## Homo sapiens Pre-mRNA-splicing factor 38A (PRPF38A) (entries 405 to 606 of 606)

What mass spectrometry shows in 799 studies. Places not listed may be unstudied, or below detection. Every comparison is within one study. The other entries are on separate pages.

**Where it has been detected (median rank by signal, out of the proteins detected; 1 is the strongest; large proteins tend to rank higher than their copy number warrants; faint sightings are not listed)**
- ovarian carcinoma	rank 2900 of 4400 (1 study)
- BT-20 cells	rank 4000 of 8100 (1 study)
- limbal epithelial stem cells	rank 2800 of 4100 (1 study)
- pericytes	rank 3600 of 6500 (1 study)
- endothelial cells	rank 2900 of 4300 (1 study)
- N/TERT keratinocytes	rank 3100 of 4700 (1 study)
- Huh7 xenograft tumor (Homo sapiens with Mus musculus)	rank 3000 of 4400 (1 study)
- SK-N-SH cells (Homo sapiens with Severe acute respiratory syndrome coronavirus 2)	rank 3000 of 4600 (1 study)
- astrocytes (Homo sapiens with Severe acute respiratory syndrome coronavirus 2)	rank 3400 of 5600 (1 study)
- cultured breast cell line	rank 3700 of 6900 (1 study)
- pancreatic tumor	rank 4100 of 8200 (2 studies, 3600 to 4500)
- jejunal mucosa	rank 3600 of 6400 (1 study)
- colorectal cancer organoids	rank 3600 of 6300 (2 studies, 3100 to 4000)
- HCT-15 cells	rank 3300 of 5400 (1 study)
- cancer-associated fibroblasts	rank 3700 of 6700 (2 studies, 3600 to 3800)
- A-498 cells	rank 3900 of 7400 (1 study)
- HaCaT cells (Homo sapiens with Human alphaherpesvirus 1)	rank 3500 of 5800 (1 study)
- pleura	rank 3400 of 5500 (1 study)
- KMS-34 cells	rank 3100 of 4700 (1 study)
- bone marrow plasma cells	rank 3200 of 4900 (2 studies, 2400 to 4100)
- colon mucosa	rank 3200 of 4900 (1 study)
- exocrine pancreas	rank 3500 of 5800 (2 studies, 2400 to 4600)
- hepatocytes	rank 3300 of 5200 (2 studies)
- articular chondrocytes	rank 3900 of 7200 (1 study)
- kidney tubules	rank 3200 of 5000 (1 study)
- iPSC-derived endothelial cells	rank 3800 of 6700 (1 study)
- T2 cells	rank 3200 of 4700 (1 study)
- SW1990 cells	rank 3900 of 7000 (1 study)
- A549 cells (Homo sapiens with Simian adenovirus Y25 with Severe acute respiratory syndrome coronavirus 2)	rank 3700 of 6400 (1 study)
- breast	rank 3800 of 6600 (2 studies, 3000 to 4600)
- KCNR cells	rank 4300 of 8700 (1 study)
- hepatic stellate cells	rank 3700 of 6400 (1 study)
- Mast97 cells	rank 4400 of 8700 (1 study)
- vertebra	rank 3600 of 5700 (1 study)
- cardiac organoids	rank 3400 of 5200 (2 studies, 2600 to 4200)
- TT cells	rank 4300 of 8100 (1 study)
- exocrine pancreas parenchyma	rank 3700 of 5900 (1 study)
- head and neck squamous cell carcinoma tumor	rank 4600 of 9200 (1 study)
- testis	rank 3600 of 5700 (1 study)
- umbilical vein endothelial cells	rank 3700 of 5900 (3 studies, 3100 to 4200)
- pericytes (Homo sapiens with Severe acute respiratory syndrome coronavirus 2)	rank 3900 of 6500 (1 study)
- transplanted colon organoids	rank 4000 of 6700 (1 study)
- ARPE-19 cells	rank 4400 of 8300 (1 study)
- pericytes (Homo sapiens with Human immunodeficiency virus 1 with Severe acute respiratory syndrome coronavirus 2)	rank 3900 of 6500 (1 study)
- A549 cells (Homo sapiens with Influenza B virus)	rank 3600 of 5300 (1 study)
- iPSC-derived astrocytes (Homo sapiens with JC polyomavirus)	rank 4300 of 7600 (1 study)
- LM3 cells	rank 3600 of 5300 (1 study)
- RC-K8 cells	rank 4400 of 7800 (1 study)
- dermal microvascular endothelial cells	rank 4100 of 6700 (2 studies, 3400 to 4700)
- A549-ACE2 cells (Homo sapiens with Severe acute respiratory syndrome-related coronavirus)	rank 3800 of 5700 (1 study)
- DAOY cells	rank 3800 of 5900 (2 studies, 3200 to 4500)
- 1BR3-hTERT cells	rank 4300 of 7400 (1 study)
- pancreatic stroma	rank 3700 of 5300 (1 study)
- intestinal organoid monolayers (Homo sapiens with microbial community)	rank 4000 of 6300 (1 study)
- colorectal adenoma	rank 4000 of 6300 (2 studies, 3000 to 4900)
- MAST109 cells	rank 4700 of 8700 (1 study)
- EGI-1 cells	rank 3900 of 5800 (1 study)
- NCI-H1568 cells	rank 4300 of 7200 (1 study)
- HFFF-TERT fibroblasts (Homo sapiens with human cytomegalovirus)	rank 3900 of 5800 (1 study)
- HFFF-TERT fibroblasts (Homo sapiens with Human betaherpesvirus 5)	rank 4300 of 7000 (2 studies, 3700 to 4900)
- HFF-1 cells	rank 4400 of 7200 (2 studies, 3500 to 5200)
- osteosarcoma cells	rank 4400 of 7100 (1 study)
- VCaP cells	rank 4200 of 6300 (2 studies, 3500 to 4900)
- induced hepatocytes	rank 4100 of 5900 (1 study)
- mesenchymal stem cells	rank 4700 of 7500 (1 study)
- thoracic aorta	rank 4500 of 6800 (1 study)
- K029A cells	rank 4400 of 6600 (1 study)
- fibroblasts (Homo sapiens with human cytomegalovirus)	rank 4400 of 6600 (1 study)
- giant cell tumor of bone cells	rank 4600 of 7000 (1 study)
- kidney tubular epithelial cells	rank 5300 of 9200 (1 study)
- colon goblet cells	rank 4600 of 6800 (1 study)
- Huh7 cells (Homo sapiens with SARS coronavirus)	rank 4500 of 6500 (1 study)
- white matter	rank 4600 of 6900 (1 study)
- pancreatic islets	rank 4700 of 6900 (1 study)
- fibroblasts (Homo sapiens with Murine respirovirus)	rank 4800 of 7300 (1 study)
- renal proximal tubular epithelial cells (Homo sapiens with BK polyomavirus)	rank 4900 of 7500 (1 study)
- iPSC-derived retinal pigment epithelium	rank 5000 of 7600 (1 study)
- renal proximal tubular epithelial cells	rank 5000 of 7500 (1 study)
- urothelial cells (Homo sapiens with BK polyomavirus)	rank 5100 of 7500 (1 study)

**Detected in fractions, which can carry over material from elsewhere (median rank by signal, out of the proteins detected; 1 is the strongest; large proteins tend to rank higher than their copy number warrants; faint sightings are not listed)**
- HEK293F cells, nucleus	rank 400 of 5100 (1 study)
- HEK293 cells, exported nanoparticle-condensate complexes	rank 280 of 2500 (1 study)
- U2OS cells, chromatin	rank 350 of 3600 (2 studies, 160 to 530)
- U2OS cells, SDS-insoluble fraction	rank 200 of 1000 (1 study)
- HEK293 cells, chromatin	rank 590 of 4500 (1 study)
- naive pluripotent stem cells, chromatin	rank 720 of 5600 (1 study)
- SU-DHL-5 cells, chromatin	rank 730 of 3400 (1 study)
- HEK293 cells, Sarkosyl-soluble fraction	rank 790 of 3300 (1 study)
- SH-SY5Y cells, cell surface	rank 690 of 2300 (1 study)
- HCT116 cells, nucleus	rank 920 of 3700 (2 studies, 600 to 1200)
- RPE1 cells, chromatin	rank 1100 of 4600 (1 study)
- HEK293 cells, nucleoplasm	rank 1200 of 4000 (1 study)
- engineered vascular tissue, ECM-enriched extract (guanidine)	rank 2000 of 7800 (1 study)

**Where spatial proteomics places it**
- nucleus	U2OS cells, NCI-H1568 cells, NCI-H1975 cells, NCI-H2009 cells, NCI-H727 cells, HEK293 cells, iNeurons, CFBE41o- cells

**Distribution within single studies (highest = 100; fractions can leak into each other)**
- HCC2157 cells 100, HCC1599 cells 56, HCC1937 cells 50, MDA-MB-453 cells 46, down to MDA-MB-231 cells 29
- embryonic stem cells 100, embryoid bodies 99, foreskin fibroblasts 57
- embryoid bodies 100, embryonic stem cells 87, foreskin fibroblasts 47
- HEL92.1.7 cells 100, UT-7 cells 93, HL-60 cells 88, THP-1 cells 88, down to OCI-AML3 cells 50
- A375 cells 100, RPMI-7951 cells 90, SK-MEL-1 cells 56, G-361 cells 51, down to SH-4 cells 49
- induced pluripotent stem cells 100, iPSC-derived endothelial cells 19, HUVEC 7
- HCT116 cells 100, HEK293T cells 92, U2OS cells 72, RPE1 cells 56
- HPAC cells 100, Panc 10.05 cells 96, SW1990 cells 73, AsPC-1 cells 73, down to MIA PaCa-2 cells 52
- fractions of neural stem cells: nucleus 100, whole 26, cytosol 18

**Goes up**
- NS1 G184R vs NS1 G184 virus (S103/I106 background), in human A549 cells: 1.5-fold (n=6)
- 3D culture vs 2D adherent culture, control shGFP cells, in human A673 Ewing sarcoma cells: 1.4-fold (n=3)
- iPSC 201B7 vs parental dermal fibroblasts, in human induced pluripotent stem cells 201B7 vs human dermal fibroblasts HDF1388 in culture: 2.4-fold (n=3)
- day 5 vs day 0 of doxycycline-induced NGN3 differentiation, in human NGN3-inducible iPSC-derived neurons (NGN3m line) differentiated in culture: 1.7-fold (n=3)
- large cell neuroendocrine carcinoma vs adenocarcinoma, in early-stage non-small cell lung cancer tumours: 1.4-fold (n=10)
- 10 µM TBBPA vs DMSO (4 days), in in vitro differentiated human SGBS adipocytes: 1.6-fold (n=4)
- 10 µM TBBPS vs DMSO (4 days), in in vitro differentiated human SGBS adipocytes: 1.9-fold (n=4)
- 10 µM TCBPS vs DMSO (4 days), in in vitro differentiated human SGBS adipocytes: 1.8-fold (n=4)
- 10 µM TBBPA vs DMSO (8 days), in in vitro differentiated human SGBS adipocytes: 1.7-fold (n=4); this study has 3 more such comparisons

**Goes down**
- PR8 wild-type influenza A virus infection vs mock, in human A549 cells: 1.6-fold (n=6)
- EBV infection (7 days) vs uninfected, in primary B cells isolated from human peripheral blood and cultured: 1.4-fold (n=3)
- 24 h after induction vs uninduced, both DMSO vehicle, in chromatin fraction of human BLaER1 cells: 2.9-fold (n=3)
- prototypic OROV BeAn infection vs mock, in brain organoids derived from human induced pluripotent stem cells: 1.7-fold (n=3)
- novel reassortant OROV infection vs mock, in brain organoids derived from human induced pluripotent stem cells: 1.7-fold (n=3)
- cysteine-free medium vs complete medium (24 h), in human HEK293T cells: 1.6-fold (n=4)
- sodium butyrate plus IL-5 (5 days) vs undifferentiated, in human HL-60 clone 15 cells: 1.5-fold (n=4)
- ionizing radiation-induced senescence vs proliferating cells, in human hTERT RPE-1 retinal pigment epithelial cells: 2-fold (n=4)
- SARS-CoV infection (48 h) vs mock, in human Huh7 hepatoma cells: 1.4-fold (n=3)
- Zika virus infection vs mock, in empty-vector control cells, in human Huh7.5 hepatoma cells transduced with lentivirus: 2.1-fold (n=4)
- replicative senescent vs proliferative, both ATP-supplemented, in NP-40-insoluble fraction of human IMR90 lung fibroblasts: 1.6-fold (n=4)
- replicative senescence vs proliferative cells, in human IMR90 lung fibroblasts: 1.5-fold (n=4)
- iPSC-derived endothelial cells (day 21) vs undifferentiated iPSCs, in human iPSC-derived endothelial cells vs human induced pluripotent stem cells: 5-fold (n=3)
- day 14 of neuronal differentiation vs undifferentiated iPSCs, in human KOLF2.1J iPSCs differentiated into neurons in culture: 1.7-fold (n=5)
- day 21 of neuronal differentiation vs undifferentiated iPSCs, in human KOLF2.1J iPSCs differentiated into neurons in culture: 2-fold (n=5)
- day 4 of differentiation vs day 0 iPSCs, in human Ff-I01 iPSCs differentiated into hepatocyte-like cells in 2D culture: 1.5-fold (n=2)
- day 11 of differentiation vs day 0 iPSCs, in human Ff-I01 iPSCs differentiated into hepatocyte-like cells in 2D culture: 1.3-fold (n=3)
- day 13 of differentiation vs day 0 iPSCs, in human Ff-I01 iPSCs differentiated into hepatocyte-like cells in 2D culture: 1.5-fold (n=3)
- day 17 of differentiation vs day 0 iPSCs, in human Ff-I01 iPSCs differentiated into hepatocyte-like cells in 2D culture: 1.7-fold (n=2)
- day 21 of differentiation vs day 0 iPSCs, in human Ff-I01 iPSCs differentiated into hepatocyte-like cells in 2D culture: 2.9-fold (n=3)
- basal-out suspension culture vs Matrigel culture, both in differentiation medium for 6 days, in human jejunal enteroids derived from adult stem cells: 1.7-fold (n=4)
- apical-out suspension culture vs Matrigel culture, both in differentiation medium for 6 days, in human jejunal enteroids derived from adult stem cells: 2.3-fold (n=4)
- heat shock (0 h recovery) vs mock shock, in NP-40-soluble proteins of human K562 cells: 1.5-fold (n=3)
- heat shock (1 h recovery) vs mock shock, in NP-40-soluble proteins of human K562 cells: 1.5-fold (n=3)
- heat shock (2 h recovery) vs mock shock, in NP-40-soluble proteins of human K562 cells: 1.4-fold (n=3)
- palbociclib (7 days) vs DMSO, in serum-containing medium, in human MDA-MB-231 breast cancer cells: 1.6-fold (n=2)
- palbociclib (7 days) vs DMSO, serum-free medium for the last 24 h, in human MDA-MB-231 breast cancer cells: 1.5-fold (n=3)
- actinomycin D (18 h) vs untreated, in human MDA-MB-231 breast cancer cells: 1.7-fold (n=5)
- IGF1 supplementation vs none, day 5 of differentiation, in primary human myotubes differentiated in culture from skeletal muscle myoblasts in serum-free medium: 1.9-fold (n=4)
- IGF1 supplementation vs none, day 7 of differentiation, in primary human myotubes differentiated in culture from skeletal muscle myoblasts in serum-free medium: 2.3-fold (n=4)
- IGF1 supplementation vs none, day 9 of differentiation, in primary human myotubes differentiated in culture from skeletal muscle myoblasts in serum-free medium: 1.7-fold (n=4)
- day 10 vs day 1 of differentiation, with IGF1, in primary human myotubes differentiated in culture from skeletal muscle myoblasts in serum-free medium: 1.9-fold (n=4)
- day 8 vs day 0 of neuronal induction, 2D culture, in human ReNcell neural stem cells differentiated into neurons: 1.5-fold (n=2)
- day 18 vs day 0 of neuronal induction, 2D culture, in human ReNcell neural stem cells differentiated into neurons: 1.7-fold (n=2)
- MZ1-resistant vs parental, in human SUM159 breast cancer cells: 1.7-fold (n=4)
- temozolomide for 6 days vs untreated, in human U251 glioblastoma cells under continuous temozolomide treatment: 2-fold (n=5)
- temozolomide for 10 days vs untreated, in human U251 glioblastoma cells under continuous temozolomide treatment: 1.8-fold (n=5)
- reconditioning with whole blood vs decellularized, in tissue-engineered human veins: 1.4-fold (n=15)
- aging vs control, in human WI-38 fibroblast cells: 2.2-fold

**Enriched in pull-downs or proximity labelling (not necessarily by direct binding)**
- DHX15 pull-down vs control IgG, in immunoprecipitates from cultured human cells carrying a control Renilla sgRNA: 5.6-fold (n=3)
- BirA*-ARGLU1 pull-down vs BirA* alone, both vehicle-treated, in BioID streptavidin pull-downs of BirA*-ARGLU1 from human Flp-In T-REx 293 cells vs streptavidin pull-downs of BirA* control from human Flp-In T-REx 293 cells: 38-fold (n=2)
- anti-FLAG (FLAG-TCF7L1) pull-down vs IgG control, in chromatin immunoprecipitates from doxycycline-induced human H9-TCF7L1 embryonic stem cells: quantified only in FLAG-TCF7L1 (n=3)
- GSE1-V5 pull-down vs untagged control pull-down, both etoposide-treated, in anti-V5 pull-downs from human HAP1 cells: 2-fold (n=3)
- TurboID-UPF3B wild type vs TurboID control, in proximity-labelled proteins in human Flp-In T-REx 293 UPF3B knockout cells: quantified only in UPF3B wild type (n=3)
- full-length RNPS1-TurboID vs NLS-TurboID control, in streptavidin pull-downs of biotinylated proteins from human HEK293 Flp-In T-REx cells expressing FLAG-TurboID constructs: 9.6-fold (n=4)
- RNPS1 C-terminal deletion-TurboID vs NLS-TurboID control, in streptavidin pull-downs of biotinylated proteins from human HEK293 Flp-In T-REx cells expressing FLAG-TurboID constructs: 3.5-fold (n=4)
- RNPS1 RRM-TurboID vs NLS-TurboID control, in streptavidin pull-downs of biotinylated proteins from human HEK293 Flp-In T-REx cells expressing FLAG-TurboID constructs: 2.4-fold (n=4)
- full-length RNPS1-UltraID vs NLS-UltraID control, in streptavidin pull-downs of biotinylated proteins from human HEK293 Flp-In T-REx cells expressing Myc-UltraID constructs: quantified only in RNPS1 full-length (n=4)
- EHMT2-BirA*Flag pull-down vs BirA*Flag alone, in streptavidin pull-downs from human HEK293 cells: 5.7-fold (n=3)
- tLT330-BirA*Flag pull-down vs BirA*Flag alone, in streptavidin pull-downs from human HEK293 cells: 4.1-fold (n=3)
- K57A-Rlig1 pull-down vs bead control, menadione-treated cells, in pull-downs with recombinant K57A-Rlig1 from lysates of human HEK293 Rlig1-knockout cells vs pull-downs with beads alone from lysates of human HEK293 Rlig1-knockout cells: quantified only in K57A-Rlig1 (n=3)
- wild-type eGFP-FUS co-IP vs FLAG-eGFP control co-IP, in anti-GFP co-IPs from human HEK293T cells expressing eGFP-tagged proteins: quantified only in WT FUS (n=3)
- P525L eGFP-FUS co-IP vs FLAG-eGFP control co-IP, in anti-GFP co-IPs from human HEK293T cells expressing eGFP-tagged proteins: quantified only in P525L FUS (n=3)
- anti-HA DICER IP vs anti-MYC control IP, both mock-infected, in immunoprecipitates from Dicer-knockout HEK293T cells stably expressing FLAG-HA-tagged human DICER: 2.7-fold (n=3, technical repeats)
- H1.2 pull-down vs empty beads, in Strep-Tactin pull-downs from human HEK293T cell lysate: quantified only in H1.2 (n=3)
- FLAG-GABARAPL1 pull-down vs control, in anti-FLAG pull-downs from human HEK293T cells: 16-fold (n=2)
- organic solvent extraction followed by Ti4+-IMAC capture vs total cell lysate, in human 293T cells: 16-fold (n=3)
- organic solvent extraction of cross-linked nucleic acid-protein complexes vs total cell lysate, in human 293T cells: 3.5-fold (n=3)
- E6AP-Ub conjugate pull-down vs empty beads, in Strep-Tactin XT pull-downs from human HEK293T cell lysate: quantified only in E6AP-Ub bait (n=3)
- E6AP-Ub conjugate pull-down vs ubiquitin bait pull-down, in Strep-Tactin XT pull-downs from human HEK293T cell lysate: 13-fold (n=3)
- E6AP-Ub conjugate pull-down vs E6AP C820K bait alone, in Strep-Tactin XT pull-downs from human HEK293T cell lysate: 12-fold (n=3)
- probe BG135 pull-down vs control beads, in streptavidin bead pull-downs from lysate of human INA-6 myeloma cells: quantified only in probe BG135 (n=3)
- SRSF7-GFP pull-down vs GFP alone, both with DMSO-free untreated cells, in anti-GFP pull-downs from human MDA-MB-231 cells expressing SRSF7-GFP vs anti-GFP pull-downs from human MDA-MB-231 cells expressing GFP: 7.7-fold (n=4)
- anti-PCGF6 pull-down vs rabbit IgG, DMSO-treated cells, in RIME pull-downs from human OCI-Ly7 lymphoma cells: 2.2-fold (n=4)
- poly(I:C) vs poly(C), in nucleic acid affinity pull-downs from lysates of human THP-1 cells: 3.1-fold (n=4)
- CDK11 pull-down vs rabbit IgG, DMSO-treated cells, in pull-downs from nuclear and chromatin lysates of human THP-1 cells: quantified only in CDK11 DMSO (n=3)
- CDK11 pull-down vs rabbit IgG, OTS964-treated cells, in pull-downs from nuclear and chromatin lysates of human THP-1 cells: quantified only in CDK11 OTS964 (n=3)
- NS5 BioID vs negative control, in BioID proximity-labelled proteins from human T-REx HEK293 cells: 10-fold (n=4)

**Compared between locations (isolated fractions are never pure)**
- blood outgrowth endothelial cells vs umbilical vein endothelial cells, both untreated, in Homo sapiens: 1.9-fold lower (n=3)
- nucleus vs cytosol, resting cells, in Homo sapiens CD4+ T cells: 5.9-fold higher (n=3)
- isolated cerebral vessels vs bulk cortical tissue, in cortical brain tissue of healthy adult humans: 2.5-fold higher (n=4)
- nucleus vs cytoplasm in mock-infected cells, in Homo sapiens cultured cells: 91-fold higher (n=4)
- foreskin fibroblasts vs H9 embryonic stem cells, in Homo sapiens: 1.8-fold lower (n=3)
- foreskin fibroblasts vs HS980 embryonic stem cells, in Homo sapiens: 1.9-fold lower (n=3)
- nuclear fraction vs cytoplasmic fraction, in Homo sapiens HEK293F cells: 43-fold higher (n=4)
- HUVECs vs iPSCs, in Homo sapiens: 10-fold lower (n=3)
- hiPS cells vs HEK293 cells, both carrying inducible KRAB-dCas9, in Homo sapiens: 1.6-fold lower (n=3)
- neurites vs somata, wild-type ZNF804A, in Homo sapiens iPSC-derived cortical neurons: 2.5-fold lower (n=5)
- KURAMOCHI vs NIHOVCAR3 cells, in Homo sapiens: 1.5-fold lower (n=6)
- KURAMOCHI vs CAOV3 cells, in Homo sapiens: 1.5-fold lower (n=6)
- low-density vs normal-density neutrophils, both from G-CSF-treated donors, in Homo sapiens: 2.2-fold higher (n=6)
- nucleus vs whole cell input, in human neural stem cells: 3.5-fold higher (n=4)
- nucleus vs cytosol, in human neural stem cells: 5.5-fold higher (n=4)

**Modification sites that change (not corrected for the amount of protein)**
- S193 and/or S194 phosphorylation (Q8NAV1): okadaic acid vs untreated, in human retinal pigment epithelial cells: 1.5-fold lower (n=3)
- S193 and/or S194 phosphorylation (Q8NAV1): differentiated adipocytes (solvent) vs preadipocytes, in differentiated human SGBS adipocytes at day 12 vs human SGBS preadipocytes: 8.7-fold lower (n=4)
- S209 phosphorylation (Q8NAV1): CT45 siRNA vs control siRNA, untreated, in human 59M ovarian cancer cells: 1.7-fold lower (n=4)
- S209 phosphorylation (Q8NAV1): advanced heart failure vs non-failing control, in left ventricle myocardium of adult humans: 1.8-fold higher (n=8)
- S209 phosphorylation (Q8NAV1): cisplatin for 24 h vs untreated, V5-CT45 cells, in human OVCAR5 ovarian cancer cells: 2.6-fold lower (n=4)
- S209 phosphorylation (Q8NAV1): okadaic acid vs untreated, in human retinal pigment epithelial cells: 1.5-fold lower (n=3)
- S216 phosphorylation (Q8NAV1): MRTX1257 (24 h) vs DMSO, in human MIA PaCa-2 pancreatic cancer cells: 1.3-fold lower (n=4)
- S279 and/or S281 phosphorylation (Q8NAV1): vvDD-IL2 vaccinia virus infection vs mock, in human PANC-1 pancreatic carcinoma cells: 1.9-fold higher (n=4)